# Mycolicibacterium smegmatis ectB – Diaminobutyrate--2-oxoglutarate transaminase

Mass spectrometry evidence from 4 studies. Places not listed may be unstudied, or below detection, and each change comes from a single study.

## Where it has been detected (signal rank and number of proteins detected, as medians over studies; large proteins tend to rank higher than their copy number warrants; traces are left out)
cultured cells; #1100 of 2300 (2 studies)

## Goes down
Mycolicibacterium smegmatis MC2 155 cultures grown in 7H9 medium; heat shock 45 °C for 3 h vs 37 °C, wild type: 57-fold (n=3)

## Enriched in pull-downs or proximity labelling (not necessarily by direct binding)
anti-HA immunoprecipitates from Mycolicibacterium smegmatis mc2155 cultures; HA-Mce4A pull-down vs HA control: 2-fold (n=2)